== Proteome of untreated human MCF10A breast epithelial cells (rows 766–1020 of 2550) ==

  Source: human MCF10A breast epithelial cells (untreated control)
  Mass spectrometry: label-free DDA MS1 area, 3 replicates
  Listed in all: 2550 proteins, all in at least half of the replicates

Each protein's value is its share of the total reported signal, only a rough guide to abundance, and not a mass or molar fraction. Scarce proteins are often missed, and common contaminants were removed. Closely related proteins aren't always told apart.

766. SLIRP (SRA stem-loop-interacting RNA-binding protein, mitochondrial): 0.023%
767. CA2 (Carbonic anhydrase 2): 0.023%
768. NNT (NAD(P) transhydrogenase, mitochondrial): 0.023%
769. TARDBP (TAR DNA-binding protein 43): 0.023%
770. RAB10 (Ras-related protein Rab-10): 0.023%
771. PFKL (ATP-dependent 6-phosphofructokinase, liver type): 0.023%
772. TOP1 (DNA topoisomerase 1): 0.023%
773. ATL3 (Atlastin-3): 0.023%
774. NDUFA4 (Cytochrome c oxidase subunit NDUFA4): 0.022%
775. APMAP (Adipocyte plasma membrane-associated protein): 0.022%
776. LARP1 (La-related protein 1): 0.022%
777. SEPTIN9 (Septin-9): 0.022%
778. GCN1 (Stalled ribosome sensor GCN1): 0.022%
779. HEXB (Beta-hexosaminidase subunit beta): 0.022%
780. NUP214 (Nuclear pore complex protein Nup214): 0.022%
781. UBA3 (NEDD8-activating enzyme E1 catalytic subunit): 0.022%
782. JPT2 (Jupiter microtubule associated homolog 2): 0.022%
783. ERGIC1 (Endoplasmic reticulum-Golgi intermediate compartment protein 1): 0.022%
784. H1-3 (Histone H1.3): 0.022%
785. AIMP1 (Aminoacyl tRNA synthase complex-interacting multifunctional protein 1): 0.022%
786. VAPB (Vesicle-associated membrane protein-associated protein B/C): 0.022%
787. ELOC (Elongin-C): 0.022%
788. ANXA4 (Annexin A4): 0.022%
789. NDUFS1 (NADH-ubiquinone oxidoreductase 75 kDa subunit, mitochondrial): 0.022%
790. PSMA3 (Proteasome subunit alpha type-3): 0.022%
791. TUBA1C (Tubulin alpha-1C chain): 0.022%
792. PSMC1 (26S proteasome regulatory subunit 4): 0.022%
793. BOLA2 (BolA-like protein 2): 0.022%
794. GATD3B (Putative glutamine amidotransferase-like class 1 domain-containing protein 3B, mitochondrial): 0.021%
795. SNAP23 (Synaptosomal-associated protein 23): 0.021%
796. DDX1 (ATP-dependent RNA helicase DDX1): 0.021%
797. NAXE (NAD(P)H-hydrate epimerase): 0.021%
798. FKBP2 (Peptidyl-prolyl cis-trans isomerase FKBP2): 0.021%
799. ELOB (Elongin-B): 0.021%
800. SRRM2 (Serine/arginine repetitive matrix protein 2): 0.021%
801. EDC4 (Enhancer of mRNA-decapping protein 4): 0.021%
802. RTCB (RNA-splicing ligase RtcB homolog): 0.021%
803. CHCHD2 (Coiled-coil-helix-coiled-coil-helix domain-containing protein 2): 0.021%
804. UBE2I (SUMO-conjugating enzyme UBC9): 0.021%
805. KTN1 (Kinectin): 0.021%
806. SCRIB (Protein scribble homolog): 0.021%
807. SERPINB6 (Serpin B6): 0.021%
808. PSMC4 (26S proteasome regulatory subunit 6B): 0.021%
809. SKP1 (S-phase kinase-associated protein 1): 0.021%
810. PUF60 (Poly(U)-binding-splicing factor PUF60): 0.021%
811. ATP12A (Potassium-transporting ATPase alpha chain 2): 0.021%
812. SEC22B (Vesicle-trafficking protein SEC22b): 0.021%
813. RAB14 (Ras-related protein Rab-14): 0.021%
814. NDUFA5 (NADH dehydrogenase [ubiquinone] 1 alpha subcomplex subunit 5): 0.021%
815. COPA (Coatomer subunit alpha): 0.021%
816. HSPA4L (Heat shock 70 kDa protein 4L): 0.021%
817. SSR4 (Translocon-associated protein subunit delta): 0.021%
818. UBAP2L (Ubiquitin-associated protein 2-like): 0.021%
819. SCP2 (Sterol carrier protein 2): 0.021%
820. YARS1 (Tyrosine--tRNA ligase, cytoplasmic): 0.021%
821. SUPT16H (FACT complex subunit SPT16): 0.02%
822. SRP72 (Signal recognition particle subunit SRP72): 0.02%
823. APEX1 (DNA repair nuclease/redox regulator APEX1): 0.02%
824. TCOF1 (Treacle protein): 0.02%
825. AGPS (Alkyldihydroxyacetonephosphate synthase, peroxisomal): 0.02%
826. DPP3 (Dipeptidyl peptidase 3): 0.02%
827. PAFAH1B3 (Platelet-activating factor acetylhydrolase IB subunit alpha1): 0.02%
828. NIPSNAP1 (Protein NipSnap homolog 1): 0.02%
829. ABHD14B (Putative protein-lysine deacylase ABHD14B): 0.02%
830. EIF4E (Eukaryotic translation initiation factor 4E): 0.02%
831. CYRIB (CYFIP-related Rac1 interactor B): 0.02%
832. CNBP (CCHC-type zinc finger nucleic acid binding protein): 0.02%
833. OGDH (2-oxoglutarate dehydrogenase complex component E1): 0.02%
834. PGAM5 (Serine/threonine-protein phosphatase PGAM5, mitochondrial): 0.02%
835. DCTN2 (Dynactin subunit 2): 0.02%
836. HDLBP (Vigilin): 0.02%
837. DDX39B (Spliceosome RNA helicase DDX39B): 0.02%
838. GAPVD1 (GTPase-activating protein and VPS9 domain-containing protein 1): 0.02%
839. UQCRQ (Cytochrome b-c1 complex subunit 8): 0.02%
840. PSMD11 (26S proteasome non-ATPase regulatory subunit 11): 0.02%
841. TFAM (Transcription factor A, mitochondrial): 0.02%
842. GFUS (GDP-L-fucose synthase): 0.02%
843. MAD1L1 (Mitotic spindle assembly checkpoint protein MAD1): 0.02%
844. TOMM70 (Mitochondrial import receptor subunit TOM70): 0.02%
845. EIF3F (Eukaryotic translation initiation factor 3 subunit F): 0.02%
846. CAPRIN1 (Caprin-1): 0.02%
847. LSM2 (U6 snRNA-associated Sm-like protein LSm2): 0.02%
848. NAPA (Alpha-soluble NSF attachment protein): 0.02%
849. DBN1 (Drebrin): 0.02%
850. YY1 (Transcriptional repressor protein YY1): 0.02%
851. ADSS2 (Adenylosuccinate synthetase isozyme 2): 0.02%
852. SLC25A1 (Tricarboxylate transport protein, mitochondrial): 0.02%
853. EIF4B (Eukaryotic translation initiation factor 4B): 0.02%
854. AIMP2 (Aminoacyl tRNA synthase complex-interacting multifunctional protein 2): 0.02%
855. PRKAA1 (5'-AMP-activated protein kinase catalytic subunit alpha-1): 0.02%
856. PAK2 (Serine/threonine-protein kinase PAK 2): 0.02%
857. ATP5MK (ATP synthase F(0) complex subunit k, mitochondrial): 0.02%
858. PLCG1 (1-phosphatidylinositol 4,5-bisphosphate phosphodiesterase gamma-1): 0.02%
859. VARS1 (Valine--tRNA ligase): 0.02%
860. PYGL (Glycogen phosphorylase, liver form): 0.02%
861. GLRX3 (Glutaredoxin-3): 0.02%
862. PGRMC1 (Membrane-associated progesterone receptor component 1): 0.02%
863. CBX1 (Chromobox protein homolog 1): 0.02%
864. MRPS28 (Small ribosomal subunit protein bS1m): 0.02%
865. YWHAH (14-3-3 protein eta): 0.02%
866. NDRG1 (Protein NDRG1): 0.02%
867. DNAJB1 (DnaJ homolog subfamily B member 1): 0.019%
868. NOP2 (28S rRNA (cytosine(4447)-C(5))-methyltransferase): 0.019%
869. ASPH (Aspartyl/asparaginyl beta-hydroxylase): 0.019%
870. SEC31A (Protein transport protein Sec31A): 0.019%
871. MYH10 (Myosin-10): 0.019%
872. PPT1 (Palmitoyl-protein thioesterase 1): 0.019%
873. MTDH (Protein LYRIC): 0.019%
874. BPNT1 (3'(2'),5'-bisphosphate nucleotidase 1): 0.019%
875. NUDT21 (Cleavage and polyadenylation specificity factor subunit 5): 0.019%
876. IPO5 (Importin-5): 0.019%
877. DDX5 (Probable ATP-dependent RNA helicase DDX5): 0.019%
878. ITGB4 (Integrin beta-4): 0.019%
879. GMPS (GMP synthase [glutamine-hydrolyzing]): 0.019%
880. AARS1 (Alanine--tRNA ligase, cytoplasmic): 0.019%
881. ITGAV (Integrin alpha-V): 0.019%
882. ANP32E (Acidic leucine-rich nuclear phosphoprotein 32 family member E): 0.019%
883. BLVRA (Biliverdin reductase A): 0.019%
884. RCC2 (Protein RCC2): 0.019%
885. ALDH18A1 (Delta-1-pyrroline-5-carboxylate synthase): 0.019%
886. NIT2 (Omega-amidase NIT2): 0.019%
887. DHX15 (ATP-dependent RNA helicase DHX15): 0.019%
888. CBX5 (Chromobox protein homolog 5): 0.019%
889. DDB1 (DNA damage-binding protein 1): 0.019%
890. ATP5MF (ATP synthase F(0) complex subunit f, mitochondrial): 0.019%
891. AK1 (Adenylate kinase isoenzyme 1): 0.019%
892. CFL2 (Cofilin-2): 0.019%
893. YME1L1 (ATP-dependent zinc metalloprotease YME1L1): 0.019%
894. SEC13 (Protein SEC13 homolog): 0.019%
895. EIF3D (Eukaryotic translation initiation factor 3 subunit D): 0.019%
896. PDLIM7 (PDZ and LIM domain protein 7): 0.019%
897. PPP5C (Serine/threonine-protein phosphatase 5): 0.019%
898. PSMB5 (Proteasome subunit beta type-5): 0.019%
899. XPO1 (Exportin-1): 0.019%
900. KIF5B (Kinesin-1 heavy chain): 0.019%
901. HINT2 (Adenosine 5'-monophosphoramidase HINT2): 0.019%
902. NUMA1 (Nuclear mitotic apparatus protein 1): 0.019%
903. NASP (Nuclear autoantigenic sperm protein): 0.019%
904. CHCHD3 (MICOS complex subunit MIC19): 0.019%
905. ESYT2 (Extended synaptotagmin-2): 0.018%
906. ACP1 (Low molecular weight phosphotyrosine protein phosphatase): 0.018%
907. STRAP (Serine-threonine kinase receptor-associated protein): 0.018%
908. NEDD8 (Ubiquitin-like protein NEDD8): 0.018%
909. LONP1 (Lon protease homolog, mitochondrial): 0.018%
910. DLAT (Dihydrolipoyllysine-residue acetyltransferase component of pyruvate dehydrogenase complex, mitochondrial): 0.018%
911. H1-10 (Histone H1.10): 0.018%
912. BCLAF1 (Bcl-2-associated transcription factor 1): 0.018%
913. CLPB (Mitochondrial disaggregase): 0.018%
914. PDAP1 (28 kDa heat- and acid-stable phosphoprotein): 0.018%
915. INF2 (Inverted formin-2): 0.018%
916. PBXIP1 (Pre-B-cell leukemia transcription factor-interacting protein 1): 0.018%
917. PSME2 (Proteasome activator complex subunit 2): 0.018%
918. PHF2 (Lysine-specific demethylase PHF2): 0.018%
919. HMGN1 (Non-histone chromosomal protein HMG-14): 0.018%
920. EIF4A3 (Eukaryotic initiation factor 4A-III): 0.018%
921. PCMT1 (Protein-L-isoaspartate(D-aspartate) O-methyltransferase): 0.018%
922. MRRF (Ribosome-recycling factor, mitochondrial): 0.018%
923. FAM162A (Protein FAM162A): 0.018%
924. DNAJC9 (DnaJ homolog subfamily C member 9): 0.018%
925. PPAN (Suppressor of SWI4 1 homolog): 0.018%
926. PCBP3 (Poly(rC)-binding protein 3): 0.018%
927. UPF1 (Regulator of nonsense transcripts 1): 0.018%
928. RBM39 (RNA-binding protein 39): 0.018%
929. PDE12 (2',5'-phosphodiesterase 12): 0.018%
930. RANBP2 (E3 SUMO-protein ligase RanBP2): 0.018%
931. MVD (Diphosphomevalonate decarboxylase): 0.018%
932. NPEPPS (Puromycin-sensitive aminopeptidase): 0.018%
933. HPCAL1 (Hippocalcin-like protein 1): 0.018%
934. PXN (Paxillin): 0.018%
935. SMC2 (Structural maintenance of chromosomes protein 2): 0.018%
936. DTYMK (Thymidylate kinase): 0.018%
937. ASAH1 (Acid ceramidase): 0.018%
938. HNRNPUL2 (Heterogeneous nuclear ribonucleoprotein U-like protein 2): 0.018%
939. GRN (Progranulin): 0.018%
940. CTNND1 (Catenin delta-1): 0.018%
941. DHX38 (Pre-mRNA-splicing factor ATP-dependent RNA helicase PRP16): 0.018%
942. GTF2F1 (General transcription factor IIF subunit 1): 0.018%
943. RBBP7 (Histone-binding protein RBBP7): 0.018%
944. PSMD13 (26S proteasome non-ATPase regulatory subunit 13): 0.018%
945. GSS (Glutathione synthetase): 0.018%
946. GARS1 (Glycine--tRNA ligase): 0.018%
947. PKP3 (Plakophilin-3): 0.018%
948. LMAN2 (Vesicular integral-membrane protein VIP36): 0.018%
949. PUS1 (Pseudouridylate synthase 1 homolog): 0.018%
950. TOMM22 (Mitochondrial import receptor subunit TOM22 homolog): 0.018%
951. SUCLA2 (Succinate--CoA ligase [ADP-forming] subunit beta, mitochondrial): 0.018%
952. WARS1 (Tryptophan--tRNA ligase, cytoplasmic): 0.017%
953. PNN (Pinin): 0.017%
954. NSFL1C (NSFL1 cofactor p47): 0.017%
955. COX6C (Cytochrome c oxidase subunit 6C): 0.017%
956. UBA6 (Ubiquitin-like modifier-activating enzyme 6): 0.017%
957. SRSF10 (Serine/arginine-rich splicing factor 10): 0.017%
958. TNPO1 (Transportin-1): 0.017%
959. TAX1BP3 (Tax1-binding protein 3): 0.017%
960. SNRPGP15 (Putative small nuclear ribonucleoprotein G-like protein 15): 0.017%
961. LBR (Delta(14)-sterol reductase LBR): 0.017%
962. LUC7L2 (Putative RNA-binding protein Luc7-like 2): 0.017%
963. VTA1 (Vacuolar protein sorting-associated protein VTA1 homolog): 0.017%
964. PRPF8 (Pre-mRNA-processing-splicing factor 8): 0.017%
965. GTF2I (General transcription factor II-I): 0.017%
966. SF3B3 (Splicing factor 3B subunit 3): 0.017%
967. KARS1 (Lysine--tRNA ligase): 0.017%
968. MRPS22 (Small ribosomal subunit protein mS22): 0.017%
969. NDUFB4 (NADH dehydrogenase [ubiquinone] 1 beta subcomplex subunit 4): 0.017%
970. PGRMC2 (Membrane-associated progesterone receptor component 2): 0.017%
971. PFDN2 (Prefoldin subunit 2): 0.017%
972. ETF1 (Eukaryotic peptide chain release factor subunit 1): 0.017%
973. CYB5A (Cytochrome b5): 0.017%
974. RAB35 (Ras-related protein Rab-35): 0.017%
975. PDCD5 (Programmed cell death protein 5): 0.017%
976. NDUFB10 (NADH dehydrogenase [ubiquinone] 1 beta subcomplex subunit 10): 0.017%
977. HCFC1 (Host cell factor 1): 0.017%
978. THRAP3 (Thyroid hormone receptor-associated protein 3): 0.017%
979. PRKRA (Interferon-inducible double-stranded RNA-dependent protein kinase activator A): 0.017%
980. AKR1A1 (Aldo-keto reductase family 1 member A1): 0.017%
981. CLTA (Clathrin light chain A): 0.017%
982. RRS1 (Ribosome biogenesis regulatory protein homolog): 0.017%
983. DSG3 (Desmoglein-3): 0.017%
984. PTPN11 (Tyrosine-protein phosphatase non-receptor type 11): 0.017%
985. PABPN1 (Polyadenylate-binding protein 2): 0.017%
986. SF3B4 (Splicing factor 3B subunit 4): 0.017%
987. TOP2B (DNA topoisomerase 2-beta): 0.017%
988. AFG3L2 (Mitochondrial inner membrane m-AAA protease component AFG3L2): 0.017%
989. TUBB8 (Tubulin beta-8 chain): 0.017%
990. PSPC1 (Paraspeckle component 1): 0.017%
991. METAP2 (Methionine aminopeptidase 2): 0.017%
992. IARS1 (Isoleucine--tRNA ligase, cytoplasmic): 0.017%
993. PSMB1 (Proteasome subunit beta type-1): 0.017%
994. SF1 (Splicing factor 1): 0.017%
995. TSR1 (Pre-rRNA-processing protein TSR1 homolog): 0.016%
996. SLC2A1 (Solute carrier family 2, facilitated glucose transporter member 1): 0.016%
997. UGDH (UDP-glucose 6-dehydrogenase): 0.016%
998. DDX6 (Probable ATP-dependent RNA helicase DDX6): 0.016%
999. HUWE1 (E3 ubiquitin-protein ligase HUWE1): 0.016%
1000. ERP44 (Endoplasmic reticulum resident protein 44): 0.016%
1001. MT-CO2 (Cytochrome c oxidase subunit 2): 0.016%
1002. HNRNPH2 (Heterogeneous nuclear ribonucleoprotein H2): 0.016%
1003. RPS27 (Small ribosomal subunit protein eS27): 0.016%
1004. SH3PXD2B (SH3 and PX domain-containing protein 2B): 0.016%
1005. TOMM6 (Mitochondrial import receptor subunit TOM6 homolog): 0.016%
1006. DCTN1 (Dynactin subunit 1): 0.016%
1007. FAF2 (FAS-associated factor 2): 0.016%
1008. ARPC3 (Actin-related protein 2/3 complex subunit 3): 0.016%
1009. ADPRS (ADP-ribosylhydrolase ARH3): 0.016%
1010. IPO4 (Importin-4): 0.016%
1011. PFKM (ATP-dependent 6-phosphofructokinase, muscle type): 0.016%
1012. RALY (RNA-binding protein Raly): 0.016%
1013. MARS1 (Methionine--tRNA ligase, cytoplasmic): 0.016%
1014. PPP1R12A (Protein phosphatase 1 regulatory subunit 12A): 0.016%
1015. MPST (3-mercaptopyruvate sulfurtransferase): 0.016%
1016. NOP56 (Nucleolar protein 56): 0.016%
1017. UBE2M (NEDD8-conjugating enzyme Ubc12): 0.016%
1018. HSP90AB4P (Putative heat shock protein HSP 90-beta 4): 0.016%
1019. SMAP (Small acidic protein): 0.016%
1020. PRKCI (Protein kinase C iota type): 0.016%